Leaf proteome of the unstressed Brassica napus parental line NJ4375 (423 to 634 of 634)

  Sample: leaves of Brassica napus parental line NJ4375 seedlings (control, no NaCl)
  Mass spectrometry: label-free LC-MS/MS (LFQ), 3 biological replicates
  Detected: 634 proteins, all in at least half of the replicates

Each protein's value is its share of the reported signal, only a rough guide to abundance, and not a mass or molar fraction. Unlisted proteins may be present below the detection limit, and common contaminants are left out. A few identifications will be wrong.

A0A078CI95 (Fasciclin-like arabinogalactan protein 8 AtAGP8): 79 ppm; A0A078G6E7 (ATP-dependent Clp protease proteolytic subunit): 79 ppm; A0A078DJ73 (Early nodulin-like protein 2): 79 ppm; A0A078E092 (Glutathione reductase): 79 ppm; A0A078DZ59 (ATP-dependent Clp protease ATP-binding subunit CLPT2): 79 ppm; A0A078IH04 (Citrate synthase (EC 2.3.3.16)): 78 ppm; E3US75 (Myrosinase 1): 77 ppm; A0A078CRW2 (Probable plastid-lipid-associated protein 13): 77 ppm; A0A078DUR3 (Argininosuccinate synthase): 76 ppm; A0A078FKC6 (Protein phosphatase 2A subunit A2): 76 ppm; A0A078H7Q2 (3-ketoacyl-acyl carrier protein synthase I): 76 ppm; A0A078HQA4 (Outer envelope pore protein 16-1): 76 ppm; A0A078ECP5 (Carbamoyl-phosphate synthase large chain): 76 ppm; A0A078JM49 (Phenylalanyl-tRNA synthetase, putative / phenylalanine-tRNA ligase): 75 ppm; A0A078D7L2 (Cyanate hydratase Cyanase): 75 ppm; A0A078JMH6 (NAD(P)-binding Rossmann-fold superfamily protein): 74 ppm.
A0A078D416 (Protein plastid transcriptionally active 16): 74 ppm; A0A078DKM4 (23.6 kDa heat shock protein): 73 ppm; A0A078G2K1 (Remorin (DNA-binding protein)): 73 ppm; A0A078J6M0 (SOUL heme-binding family protein): 72 ppm; A0A078J319 (V-type proton ATPase catalytic subunit A(EC 3.6.3.14)): 70 ppm; A0A078IN04 (Proteasome subunit alpha type (EC 3.4.25.1)): 69 ppm; A0A078E618 (Glycerate dehydrogenase HPR): 68 ppm; A0A078JCB9 (Probable histone H2A variant 3): 67 ppm; A0A078D306 (50S ribosomal protein L3-1): 67 ppm; Q84JA9 (Isocitrate dehydrogenase): 66 ppm; A0A078J9H5 (Leucine-rich repeat (LRR) family protein): 65 ppm; A0A078E0S4 (Plant basic secretory protein (BSP) family protein): 65 ppm; A0A078FM43 (40S ribosomal protein S15-1): 65 ppm; A0A078IN19 (Aluminum induced protein with YGL and LRDR motifs): 63 ppm; A0A078J7H6 (Phosphatase IMPL1(EC 3.1.3.25)): 63 ppm; A0A078JGW9 (Aspartate aminotransferase isozyme 1): 63 ppm.
A0A078HXL2 (14-3-3-like protein GF14 psi): 62 ppm; A0A078CLX0 (Probable carboxylesterase 13): 62 ppm; A0A078HYE9 (Alkaline-phosphatase-like family protein (EC 3.6.1.9)): 62 ppm; A0A078CYI7 (Aleurain-like protease): 62 ppm; A0A078HA16 (Protoporphyrin O-methyltransferase): 62 ppm; A0A078G747 (Photosynthetic NDH subunit of lumenal location 1): 61 ppm; A0A078H5T3 (At1g09310 protein): 60 ppm; A0A078GBZ3 (At4g15810 (Heat shock factor binding protein)): 60 ppm; A0A078IFG6 (ATP synthase subunit delta): 60 ppm; A0A078G355 (Phosphoglucan, water dikinase(EC 2.7.9.5)): 59 ppm; A0A078H348 (Bifunctional UDP-glucose 4-epimerase and UDP-xylose 4-epimerase 1 (EC 5.1.3.2)): 59 ppm; A0A078JZN7 (Peptidase M20/M25/M40 family protein): 58 ppm; A0A078FR19 (2-hydroxyacyl-CoA lyase (EC 4.1.-.-)): 58 ppm; A0A078GQ71 (Mitochondrial outer membrane protein porin 1): 57 ppm; A0A078EWC1 (Probable elongation factor 1-gamma 2): 56 ppm; A0A078I1Y7 (Malate dehydrogenase 2): 56 ppm.
A0A078EJ17 (Nascent polypeptide-associated complex subunit alpha-like protein 3): 56 ppm; A0A078IS30 (Probable mediator of RNA polymerase II transcription subunit 37c): 56 ppm; A0A078DMP0 (Peptidyl-prolyl cis-trans isomerase CYP18-3 (PPIase CYP18-3) (EC 5.2.1.8)): 56 ppm; A0A078JRK8 (Photosystem I reaction center subunit IV A): 56 ppm; A0A078CPY9 (Glutathione S-transferase U19): 56 ppm; A0A078HK06 (Probable pterin-4-alpha-carbinolamine dehydratase): 56 ppm; A0A078J1V7 (NAD(P)-linked oxidoreductase superfamily protein): 55 ppm; A0A078DND2 (Arginase 2): 55 ppm; A0A078JXN5 (Soluble inorganic pyrophosphatase 6(EC 3.6.1.1)): 55 ppm; Q6R1M8 (Proteasome subunit beta type (EC 3.4.25.1)): 55 ppm; A0A078H0D9 (Aminomethyltransferase(EC 2.1.2.10)): 55 ppm; A0A078EUF2 (Glutathione S-transferase L3): 55 ppm; A0A078DII3 (PsbP domain-containing protein 4): 54 ppm; A0A078JKV3 (Elongation factor family protein): 54 ppm; A0A078FAH6 (Ubiquitin-40S ribosomal protein S27a-3): 54 ppm; A0A078K1K4 (Nuclear transport factor 2B): 53 ppm.
A0A078CAJ5 (Probable mediator of RNA polymerase II transcription subunit 37c): 53 ppm; A0A078E2M7 (Light-harvesting complex-like protein OHP2): 52 ppm; A0A078HB40 (ATP-dependent Clp protease proteolytic subunit-related protein 4): 52 ppm; A0A078E1U7 (Eukaryotic aspartyl protease family protein): 52 ppm; A0A078JJ77 (Gamma carbonic anhydrase 2(AtCA2) (GAMMA CA2) (EC 4.2.1.-)): 52 ppm; A0A078HKL5 (Imidazole glycerol phosphate synthase hisHF(IGP synthase)): 52 ppm; P68177 (Thioredoxin H-type 1): 51 ppm; A0A078I1H0 (60S ribosomal protein L23 (Protein EMBRYO DEFECTIVE 2171)): 51 ppm; A0A078IQ72 (Semialdehyde dehydrogenase family protein): 51 ppm; A0A078JAA1 (Calcium sensing receptor): 50 ppm; A0A078EBY6 (Ketol-acid reductoisomerase): 49 ppm; A0A078J0U0 (Subtilisin-like protease SBT1.7 (EC 3.4.21.-)): 48 ppm; A0A078C6T4 (Putative uncharacterized protein): 48 ppm; A0A078CDB5: 48 ppm; A0A078J704 (Eukaryotic translation initiation factor 3 subunit 7): 48 ppm; A0A078GFI9 (Heat shock protein 70 (Hsp 70) family protein): 47 ppm.
A0A078H7C1 (Importin subunit alpha-2 (IMPa-2)): 47 ppm; A0A078F565 (Elongation factor Ts): 47 ppm; A0A078C8M2 (Catalase-2): 47 ppm; A0A078GUF2 (Rubisco activase): 46 ppm; A0A078CCD5 (Zinc finger BED domain-containing protein DAYSLEEPER): 45 ppm; A0A078F2S1 (5'-adenylylsulfate reductase 2): 42 ppm; A0A078JSG6 (4-coumarate--CoA ligase-like 7 (EC 6.2.1.-)): 42 ppm; A0A078GQL6 (Dynamin-related protein 1A (Dynamin-like protein 1)): 42 ppm; A0A078JBV3 (Flowering time control protein FCA): 40 ppm; A0A078H7X0 (Ribosomal protein L7Ae-like): 40 ppm; A0A078EFV5 (Photosystem I P700 chlorophyll a apoprotein A2 (EC 1.97.1.12)): 39 ppm; A0A078F077 (Senescence/dehydration-associated protein-like protein): 39 ppm; A0A078JBL3 (17.4 kDa class III heat shock protein): 38 ppm; A0A078CMG6 (Phosphoglucan phosphatase DSP4): 38 ppm; A0A078C3P2 (ADP,ATP carrier protein 2): 38 ppm; A0A078GQS1 (26S proteasome regulatory subunit 6A homolog A): 37 ppm.
A0A078CXT7 (60S ribosomal protein L10-1): 37 ppm; A0A078H2Z1 (Cationic amino acid transporter 1): 37 ppm; A0A078FRZ0 (Dihydrolipoamide succinyltransferase): 36 ppm; A0A078FRY4 (NAD(P)-binding Rossmann-fold superfamily protein): 36 ppm; A0A078GT97 (EMBRYO DEFECTIVE 3147): 36 ppm; A0A078CXR7 (NADPH-dependent thioredoxin reductase 3 NTR3): 36 ppm; A0A078F4A0 (DPP6 N-terminal domain-like protein): 36 ppm; A0A078C2X9 (NADPH-dependent oxidoreductase 2-alkenal reductase): 35 ppm; A0A078F385 (Phosphoribosylformylglycinamidine cyclo-ligase(EC 6.3.3.1)): 35 ppm; A0A078DPD1 (30S ribosomal protein S13): 35 ppm; A0A078EME4 (Phosphatase IMPL1): 34 ppm; P93065 (Myrosinase binding protein): 34 ppm; A0A078FV37 (BolA-like family protein): 34 ppm; A0A078JPS1 (Photosystem I P700 chlorophyll a apoprotein A1 (EC 1.97.1.12)): 33 ppm; A0A078DU76 (Phosphorylase superfamily protein): 33 ppm; A0A078EUX7 (Peptide methionine sulfoxide reductase A4): 33 ppm.
D1L8R4 (Photosystem II CP47 reaction center protein (PSII 47 kDa protein) (Protein CP-47)): 33 ppm; A0A078BW91 (Cyclase-associated protein 1): 32 ppm; A0A078FDD6 (Peptidyl-prolyl cis-trans isomerase CYP28): 32 ppm; A0A078JFL2 (Chlorophyllide a oxygenase): 32 ppm; A0A078DNC6 (Pyruvate dehydrogenase E1 component subunit alpha-3): 31 ppm; A0A078CU51 (RNA-binding (RRM/RBD/RNP motifs) family protein): 30 ppm; A0A078JWG5 (RNA-binding (RRM/RBD/RNP motifs) family protein): 30 ppm; P39867 (Nitrate reductase [NADH], clone PBNBR1405): 30 ppm; A0A078CCF0 (Phosphoenolpyruvate carboxykinase (ATP) PEP carboxykinase PEPCK): 30 ppm; A0A078IZY9 (E3 ubiquitin-protein ligase UPL2 (Ubiquitin-protein ligase 2) (EC 2.3.2.26)): 30 ppm; A0A078G803 (Hydroxymethylbilane synthase): 30 ppm; A0A078H5V1 (Subtilisin-like protease SBT1.4 (EC 3.4.21.-)): 29 ppm; A0A078IMD0 (NAD-dependent malic enzyme 2 (EC 1.1.1.39)): 29 ppm; A0A078HVL1 (50S ribosomal protein L21(CL21)): 28 ppm; A0A078JNC3 (Berberine bridge enzyme-like 16 (EC 1.1.1.-)): 28 ppm; A0A078INL7 (Inositol-1-monophosphatase (EC 3.1.3.25)): 27 ppm.
A0A078I2I8 (Alanine--tRNA ligase (EC 6.1.1.7)): 27 ppm; A0A078E1N0 (3-phosphoshikimate 1-carboxyvinyltransferase): 27 ppm; A0A078GD41 (D-3-phosphoglycerate dehydrogenase 3(EC 1.1.1.95)): 26 ppm; Q9FT10 (26S proteasome regulatory subunit 4 homolog A): 25 ppm; A0A078GLU9 (6-phosphogluconate dehydrogenase(EC 1.1.1.44)): 24 ppm; A0A078GL74 (Mitochondrial import receptor subunit TOM40-1): 24 ppm; A0A078JA90 (Fatty acid 2-hydroxylase 2): 24 ppm; A0A078I1N1 (Metallopeptidase M24 family protein): 24 ppm; A0A078CHH0 (AIG2-like protein A): 23 ppm; A0A078H5Q9 (ATP-citrate synthase beta chain protein 2 (ATP-citrate synthase B-2) (EC 2.3.3.8)): 23 ppm; A0A078FTB8 (Probable voltage-gated potassium channel subunit beta (K(+) channel subunit beta)): 23 ppm; A0A078HET1 (Aldehyde dehydrogenase family 2 member B4(EC 1.2.1.3)): 23 ppm; A0A078F0I9 (Leucine--tRNA ligase): 23 ppm; H6VMY8 (2-methyl-6-phytyl-1,4-hydroquinone methyltransferase(EC 2.1.1.295)): 23 ppm; A0A078I4I1 (Guanosine nucleotide diphosphate dissociation inhibitor 2 (AtGDI2)): 22 ppm; A0A078E3D6 (p-loop containing nucleoside triphosphate hydrolases superfamily protein): 22 ppm.
A0A078D4Z1 (Probable plastid-lipid-associated protein 3): 22 ppm; A0A078DH40 (PsbP domain-containing protein 3): 22 ppm; Q7Y0H9 (40S ribosomal protein S6-1): 21 ppm; A0A078GSK1 (Xyloglucan endotransglucosylase/hydrolase protein 22 (At-XTH22) (EC 2.4.1.207)): 21 ppm; A0A078DP62 (5'-methylthioadenosine/S-adenosylhomocysteine nucleosidase): 21 ppm; A0A078CJH5 (ATP synthase beta chain): 21 ppm; A0A078CHA1 (4-hydroxy-3-methylbut-2-enyl diphosphate reductase): 21 ppm; A0A078DQ12 (Thioredoxin-like protein AAED1): 20 ppm; Q9FUM5 (Stress-induced protein KIN2): 19 ppm; A0A078F7G0 (Alpha/beta-Hydrolases superfamily protein): 19 ppm; A0A078JYX6 (ADP-glucose pyrophosphorylase small subunit 2): 19 ppm; A0A078K179 (Glucose-6-phosphate 1-dehydrogenase 1 (EC 1.1.1.49)): 19 ppm; A0A078FMN3 (Dihydrolipoamide acetyltransferase): 19 ppm; A0A078HG51 (Nitrilase 2 (EC 3.5.5.1)): 19 ppm; A0A078FWN9 (Chaperonin CPN60-like 1(HSP60-like 1)): 18 ppm; A0A078H3P5 (FAD/NAD(P)-binding oxidoreductase family protein): 18 ppm.
A0A078CB24 (Glutathione S-transferase L2): 18 ppm; A0A078IVG9 (DnaJ/Hsp40 cysteine-rich domain superfamily protein): 17 ppm; A0A078F604 (Adenine nucleotide alpha hydrolases-like superfamily protein): 17 ppm; A0A078I9P7 (Insulinase (Peptidase family M16) protein): 16 ppm; A0A078K0J7 (GDSL esterase/lipase): 16 ppm; A0A078I2L0 (Flavone 3'-O-methyltransferase 1(EC 2.1.1.42)): 16 ppm; A0A078H9U1 (Endoplasmin homolog): 15 ppm; A0A078CQE5 (Lipoxygenase 2): 15 ppm; Q69BP4 (Dehydrin): 15 ppm; A0A078BVH9: 15 ppm; A0A078DPS3 (RNA-binding protein CP29B): 15 ppm; A0A078IW00 (Thylakoid soluble phosphoprotein): 14 ppm; A0A078IQQ0 (Epithiospecifier protein): 14 ppm; A0A078I603 (Aspartyl aminopeptidase (Aspartyl aminopeptidase-like protein)): 13 ppm; A0A078FLK4 (40S ribosomal protein S25-4): 12 ppm; A0A078IDE0 (Dihydroneopterin aldolase 1 (EC 4.1.2.25)): 12 ppm.
A0A078JPM9 (26S proteasome non-ATPase regulatory subunit 8 homolog A): 12 ppm; A0A078CFD3 (Uncharacterized protein At2g17340): 12 ppm; A0A078FL57 (Alpha-mannosidase (EC 3.2.1.-)): 12 ppm; A0A078HWM8 (Phosphorylcholine cytidylyltransferase): 12 ppm; A0A078GUT8 (Protochlorophyllide reductase B (EC 1.3.1.33)): 12 ppm; C5IUM6 (L-ascorbate peroxidase T(EC 1.11.1.11)): 12 ppm; A0A078ER91 (Dynamin-2A): 11 ppm; A0A078DGK5 (Protein disulfide isomerase-like 1-2): 11 ppm; A0A078GEI3 (ATP synthase subunit gamma(F-ATPase gamma subunit)): 11 ppm; A0A078GIJ9 (Fe(3+)-Zn(2+) purple acid phosphatase 12): 10 ppm; A0A078H1K3 (AICARFT/IMPCHase bienzyme family protein): 9.9 ppm; A0A078GPT4 (Desiccation-related protein): 8.5 ppm; A0A078CW69 (Porphobilinogen deaminase): 8.2 ppm; A0A075MAZ2 (Delta-1-pyrroline-5-carboxylate synthase): 8.2 ppm; A0A078E2B5 (Probable 3-hydroxyisobutyrate dehydrogenase-like 1): 7.8 ppm; A0A078E126 (Arginine--tRNA ligase): 7.8 ppm.
A0A078EDI6 (Tubulin beta-3 chain): 7.5 ppm; A0A078FJF0 (Pyruvate kinase (EC 2.7.1.40)): 7.3 ppm; A0A078EKT7 (Photosystem II CP43 reaction center protein): 7.2 ppm; A0A078FUP5 ((rape) hypothetical protein): 6.8 ppm; A0A078GIN3 (Protein ASPARTIC PROTEASE IN GUARD CELL 1 (EC 3.4.23.-)): 6.6 ppm; A0A078IXU2 (Isovaleryl-CoA dehydrogenase(IVD) (EC 1.3.8.4)): 6.4 ppm; A0A078F101 (Chloroplastic import inner membrane translocase subunit HP30-1): 6.3 ppm; A0A078DJZ3 (SPFH/Band 7/PHB domain-containing membrane-associated protein family): 6.1 ppm; A0A078FFY9 (T19F6.7 protein): 5.1 ppm; A0A078IVK1 (Adenine nucleotide alpha hydrolases-like superfamily protein): 4.8 ppm; A0A078HCK2 (BnaA01g24310D protein): 4.7 ppm; A0A078GT28 (Beta carbonic anhydrase 5(AtbCA5) (AtbetaCA5) (EC 4.2.1.1)): 4.6 ppm; P39868 (Nitrate reductase [NADH], clone PBNBR1412): 4.6 ppm; A0A078DAM4 (Uncharacterized protein): 4.4 ppm; A0A078JRL6 (Probable 2-carboxy-D-arabinitol-1-phosphatase (EC 3.1.3.63)): 4.3 ppm; A0A078IH81 (Uncharacterized protein): 3.9 ppm.
A0A078CMX2 (Cell division protein FtsZ homolog 2-2): 3.6 ppm; A0A078FGM1 (Fructose-bisphosphate aldolase 1): 3.2 ppm; Q94IA5 (Glutamate dehydrogenase 2): 2.7 ppm; A0A078IVN3 (Protein STRICTOSIDINE SYNTHASE-LIKE 9 (AtSSL9)): 2.6 ppm.